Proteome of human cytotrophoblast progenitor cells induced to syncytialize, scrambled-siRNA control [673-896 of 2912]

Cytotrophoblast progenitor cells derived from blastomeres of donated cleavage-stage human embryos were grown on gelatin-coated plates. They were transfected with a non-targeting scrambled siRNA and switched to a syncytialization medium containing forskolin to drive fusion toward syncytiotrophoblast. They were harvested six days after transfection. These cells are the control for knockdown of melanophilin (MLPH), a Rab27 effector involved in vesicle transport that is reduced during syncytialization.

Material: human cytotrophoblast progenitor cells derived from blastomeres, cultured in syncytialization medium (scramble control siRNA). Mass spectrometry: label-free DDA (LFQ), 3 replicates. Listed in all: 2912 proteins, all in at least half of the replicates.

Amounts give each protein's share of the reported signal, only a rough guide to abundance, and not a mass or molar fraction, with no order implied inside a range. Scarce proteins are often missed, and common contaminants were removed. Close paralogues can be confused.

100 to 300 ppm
ABCC4 (ATP-binding cassette sub-family C member 4); ABCE1 (ATP-binding cassette sub-family E member 1); ABI1 (Abl interactor 1); ACO1 (Cytoplasmic aconitate hydratase); ACO2 (Aconitate hydratase, mitochondrial); ADD1 (Alpha-adducin); ADD3 (Gamma-adducin); AIMP1 (Aminoacyl tRNA synthase complex-interacting multifunctional protein 1); AIMP2 (Aminoacyl tRNA synthase complex-interacting multifunctional protein 2); AK1 (Adenylate kinase isoenzyme 1); ALDH9A1 (4-trimethylaminobutyraldehyde dehydrogenase); ANXA4 (Annexin A4); AP1B1 (AP-1 complex subunit beta-1); AP2A1 (AP-2 complex subunit alpha-1); AP2M1 (AP-2 complex subunit mu); ATP1A1 (Sodium/potassium-transporting ATPase subunit alpha-1); ATP2B4 (Plasma membrane calcium-transporting ATPase 4); ATP5MF (ATP synthase F(0) complex subunit f, mitochondrial); ATP6V1C1 (V-type proton ATPase subunit C 1); BLVRA (Biliverdin reductase A); BLVRB (Flavin reductase (NADPH)); BRIX1 (Ribosome biogenesis protein BRX1 homolog); BTF3L4 (Transcription factor BTF3 homolog 4); CAND1 (Cullin-associated NEDD8-dissociated protein 1); CAPRIN1 (Caprin-1); CAPZA2 (F-actin-capping protein subunit alpha-2).
CAST (Calpastatin); CBX3 (Chromobox protein homolog 3); CCDC74A/CCDC74B (Coiled-coil domain-containing protein 74A); CD59 (CD59 glycoprotein); CD81 (CD81 antigen); CDV3 (Protein CDV3 homolog); CLDN11 (Claudin-11); CMPK1 (UMP-CMP kinase); CNDP2 (Cytosolic non-specific dipeptidase); CNN1 (Calponin-1); COL14A1 (Collagen alpha-1(XIV) chain); COLGALT1 (Procollagen galactosyltransferase 1); CPNE1 (Copine-1); CSDE1 (Cold shock domain-containing protein E1); CYC1 (Cytochrome c1, heme protein, mitochondrial); DBI (Acyl-CoA-binding protein); DBNL (Drebrin-like protein); DDX1 (ATP-dependent RNA helicase DDX1); DDX3X (ATP-dependent RNA helicase DDX3X); DLST (Dihydrolipoyllysine-residue succinyltransferase component of 2-oxoglutarate dehydrogenase complex, mitochondrial); DNAJB11 (DnaJ homolog subfamily B member 11); DNPEP (Aspartyl aminopeptidase); DPYD (Dihydropyrimidine dehydrogenase [NADP(+)]); DYNC1I2 (Cytoplasmic dynein 1 intermediate chain 2); DYNLT1 (Dynein light chain Tctex-type 1); EEA1 (Early endosome antigen 1).
EIF2S1 (Eukaryotic translation initiation factor 2 subunit 1); EIF2S2 (Eukaryotic translation initiation factor 2 subunit 2); EIF3A (Eukaryotic translation initiation factor 3 subunit A); EIF3B (Eukaryotic translation initiation factor 3 subunit B); EIF3C/EIF3CL (Eukaryotic translation initiation factor 3 subunit C); EIF3D (Eukaryotic translation initiation factor 3 subunit D); EIF3E (Eukaryotic translation initiation factor 3 subunit E); EIF3F (Eukaryotic translation initiation factor 3 subunit F); EIF3I (Eukaryotic translation initiation factor 3 subunit I); EIF3L (Eukaryotic translation initiation factor 3 subunit L); EIF4E (Eukaryotic translation initiation factor 4E); EIF4G1 (Eukaryotic translation initiation factor 4 gamma 1); EIF5 (Eukaryotic translation initiation factor 5); ELOC (Elongin-C); ERAP1 (Endoplasmic reticulum aminopeptidase 1); ERGIC1 (Endoplasmic reticulum-Golgi intermediate compartment protein 1); ESYT1 (Extended synaptotagmin-1); EWSR1 (RNA-binding protein EWS); FABP5 (Fatty acid-binding protein 5); FAH (Fumarylacetoacetase); FBL (rRNA 2'-O-methyltransferase fibrillarin); FKBP2 (Peptidyl-prolyl cis-trans isomerase FKBP2); FKBP3 (Peptidyl-prolyl cis-trans isomerase FKBP3); FKBP4 (Peptidyl-prolyl cis-trans isomerase FKBP4); G3BP1 (Ras GTPase-activating protein-binding protein 1); GART (Trifunctional purine biosynthetic protein adenosine-3).
GJA1 (Gap junction alpha-1 protein); GLB1 (Beta-galactosidase); GLO1 (Lactoylglutathione lyase); GLS (Glutaminase kidney isoform, mitochondrial); GNB2 (Guanine nucleotide-binding protein G(I)/G(S)/G(T) subunit beta-2); GOLT1B (Vesicle transport protein GOT1B); GORASP2 (Golgi reassembly-stacking protein 2); GOT1 (Aspartate aminotransferase, cytoplasmic); GPX4 (Phospholipid hydroperoxide glutathione peroxidase GPX4); GRHPR (Glyoxylate reductase/hydroxypyruvate reductase); H1-2 (Histone H1.2); HARS1 (Histidine--tRNA ligase, cytoplasmic); HEXB (Beta-hexosaminidase subunit beta); HMGA1 (High mobility group protein HMG-I/HMG-Y); HMGN1 (Non-histone chromosomal protein HMG-14); HNRNPDL (Heterogeneous nuclear ribonucleoprotein D-like); HNRNPUL2 (Heterogeneous nuclear ribonucleoprotein U-like protein 2); HP1BP3 (Heterochromatin protein 1-binding protein 3); HS2ST1 (Heparan sulfate 2-O-sulfotransferase 1); HSD17B12 (Very-long-chain 3-oxoacyl-CoA reductase); HSDL2 (Hydroxysteroid dehydrogenase-like protein 2); IDH2 (Isocitrate dehydrogenase [NADP], mitochondrial); IFITM3/IFITM2/IFITM1 (Interferon-induced transmembrane protein 3); IGF2BP1 (Insulin-like growth factor 2 mRNA-binding protein 1); IGF2BP2 (Insulin-like growth factor 2 mRNA-binding protein 2); IMMT (MICOS complex subunit MIC60).
IMPDH2 (Inosine-5'-monophosphate dehydrogenase 2); ITGA5 (Integrin alpha-5); JUP (Junction plakoglobin); KANK2 (KN motif and ankyrin repeat domain-containing protein 2); KCTD12 (BTB/POZ domain-containing protein KCTD12); KDELR1 (ER lumen protein-retaining receptor 1); LACTB (Serine beta-lactamase-like protein LACTB, mitochondrial); LAMB1 (Laminin subunit beta-1); LAMP2 (Lysosome-associated membrane glycoprotein 2); LGALS3 (Galectin-3); LONP1 (Lon protease homolog, mitochondrial); LRP1 (Prolow-density lipoprotein receptor-related protein 1); LTA4H (Leukotriene A-4 hydrolase); MANF (Mesencephalic astrocyte-derived neurotrophic factor); MAPK1 (Mitogen-activated protein kinase 1); MARS1 (Methionine--tRNA ligase, cytoplasmic); MAT2A (S-adenosylmethionine synthase isoform type-2); MBOAT7 (Membrane-bound acylglycerophosphatidylinositol O-acyltransferase MBOAT7); MCTS1 (Malignant T-cell-amplified sequence 1); MESD (LRP chaperone MESD); METAP2 (Methionine aminopeptidase 2); MGST1 (Microsomal glutathione S-transferase 1); MT-ATP6 (ATP synthase F(0) complex subunit a); MTHFD2 (Bifunctional methylenetetrahydrofolate dehydrogenase/cyclohydrolase, mitochondrial); NAGK (N-acetyl-D-glucosamine kinase); NANS (N-acetylneuraminate-9-phosphate synthase).
NDRG1 (Protein NDRG1); NDUFA10 (NADH dehydrogenase [ubiquinone] 1 alpha subcomplex subunit 10, mitochondrial); NDUFS1 (NADH-ubiquinone oxidoreductase 75 kDa subunit, mitochondrial); NDUFS3 (NADH dehydrogenase [ubiquinone] iron-sulfur protein 3, mitochondrial); NIBAN2 (Protein Niban 2); NIPSNAP1 (Protein NipSnap homolog 1); NT5E (5'-nucleotidase); NUDT5 (ADP-sugar pyrophosphatase); NUTF2 (Nuclear transport factor 2); OTUB1 (Ubiquitin thioesterase OTUB1); PAFAH1B2 (Platelet-activating factor acetylhydrolase IB subunit alpha2); PCK2 (Phosphoenolpyruvate carboxykinase [GTP], mitochondrial); PCNA (Proliferating cell nuclear antigen); PDAP1 (28 kDa heat- and acid-stable phosphoprotein); PDLIM5 (PDZ and LIM domain protein 5); PFKP (ATP-dependent 6-phosphofructokinase, platelet type); PGM3 (Phosphoacetylglucosamine mutase); PGRMC1 (Membrane-associated progesterone receptor component 1); PGRMC2 (Membrane-associated progesterone receptor component 2); PLEC (Plectin); PLOD3 (Multifunctional procollagen lysine hydroxylase and glycosyltransferase LH3); PNP (Purine nucleoside phosphorylase); POFUT2 (GDP-fucose protein O-fucosyltransferase 2); POTEE/POTEF (POTE ankyrin domain family member E); PPP2CB (Serine/threonine-protein phosphatase 2A catalytic subunit beta isoform); PRKAR1A (cAMP-dependent protein kinase type I-alpha regulatory subunit).
PRKAR2A (cAMP-dependent protein kinase type II-alpha regulatory subunit); PRPF19 (Pre-mRNA-processing factor 19); PRPS1 (Ribose-phosphate pyrophosphokinase 1); PSMB5 (Proteasome subunit beta type-5); PSMC2 (26S proteasome regulatory subunit 7); PSMC6 (26S proteasome regulatory subunit 10B); PSMD1 (26S proteasome non-ATPase regulatory subunit 1); PSMD12 (26S proteasome non-ATPase regulatory subunit 12); PSMD14 (26S proteasome non-ATPase regulatory subunit 14); PSMD2 (26S proteasome non-ATPase regulatory subunit 2); PSMD3 (26S proteasome non-ATPase regulatory subunit 3); PSMD4 (26S proteasome non-ATPase regulatory subunit 4); PTK7 (Inactive tyrosine-protein kinase 7); QARS1 (Glutamine--tRNA ligase); RAB11FIP1 (Rab11 family-interacting protein 1); RAB13 (Ras-related protein Rab-13); RANGAP1 (Ran GTPase-activating protein 1); RBM3 (RNA-binding protein 3); RBMX/RBMXL1 (RNA-binding motif protein, X chromosome); RER1 (Protein RER1); REXO2 (Oligoribonuclease, mitochondrial); RO60 (RNA-binding protein RO60); S100A6 (Protein S100-A6); SDHA (Succinate dehydrogenase [ubiquinone] flavoprotein subunit, mitochondrial); SEC11A (Signal peptidase complex catalytic subunit SEC11A); SEC24C (Protein transport protein Sec24C).
SEC24D (Protein transport protein Sec24D); SEC63 (Translocation protein SEC63 homolog); SELENBP1 (Methanethiol oxidase); SEPTIN6 (Septin-6); SERPINB9 (Serpin B9); SFXN3 (Sideroflexin-3); SH3BGRL3 (SH3 domain-binding glutamic acid-rich-like protein 3); SLC25A24 (Mitochondrial adenyl nucleotide antiporter SLC25A24); SLC25A25/SLC25A23 (Mitochondrial adenyl nucleotide antiporter SLC25A25); SMC1A (Structural maintenance of chromosomes protein 1A); SNCA (Alpha-synuclein); SPCS3 (Signal peptidase complex subunit 3); SQOR (Sulfide:quinone oxidoreductase, mitochondrial); SRM (Spermidine synthase); SRP14 (Signal recognition particle 14 kDa protein); SRSF6 (Serine/arginine-rich splicing factor 6); SRSF7 (Serine/arginine-rich splicing factor 7); STAT1 (Signal transducer and activator of transcription 1-alpha/beta); STOML2 (Stomatin-like protein 2, mitochondrial); STRAP (Serine-threonine kinase receptor-associated protein); SUCLG1 (Succinate--CoA ligase [ADP/GDP-forming] subunit alpha, mitochondrial); TGFBI (Transforming growth factor-beta-induced protein ig-h3); THUMPD1 (THUMP domain-containing protein 1); TNPO1 (Transportin-1); TOMM40 (Mitochondrial import receptor subunit TOM40 homolog); TRAM1 (Translocating chain-associated membrane protein 1).
TRMT10C (tRNA methyltransferase 10 homolog C); TWF1 (Twinfilin-1); TXNDC12 (Thioredoxin domain-containing protein 12); TXNL1 (Thioredoxin-like protein 1); U2AF2 (Splicing factor U2AF 65 kDa subunit); UBE2D3/UBE2D2 (Ubiquitin-conjugating enzyme E2 D3); UBE2N/UBE2NL (Ubiquitin-conjugating enzyme E2 N); UGGT1 (UDP-glucose:glycoprotein glucosyltransferase 1); UQCRFS1/UQCRFS1P1 (Cytochrome b-c1 complex subunit Rieske, mitochondrial); USP14 (Ubiquitin carboxyl-terminal hydrolase 14); USP5 (Ubiquitin carboxyl-terminal hydrolase 5); USP9X/USP9Y (Ubiquitin carboxyl-terminal hydrolase 9X); VARS1 (Valine--tRNA ligase); VAT1L (Synaptic vesicle membrane protein VAT-1 homolog-like); WASHC2A (WASH complex subunit 2A); YIF1A (Protein YIF1A).